# Glucosamine (N-acetyl)-6-sulfatase (EC 3.1.6.14) (Protein LOC100909505) (LOC100909505) in Rattus norvegicus

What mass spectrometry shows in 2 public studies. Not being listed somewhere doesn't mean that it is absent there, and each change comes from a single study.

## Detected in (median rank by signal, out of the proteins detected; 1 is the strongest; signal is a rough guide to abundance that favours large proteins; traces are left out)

* neurointermediate lobe of pituitary	#1400 of 7800 (1 study)

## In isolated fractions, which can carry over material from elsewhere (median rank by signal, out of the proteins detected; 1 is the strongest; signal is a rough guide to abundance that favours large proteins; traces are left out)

* outer renal cortex, depleted of abundant proteins	#330 of 1500 (1 study)
* juxtamedullary renal cortex, depleted of abundant proteins	#340 of 1500 (1 study)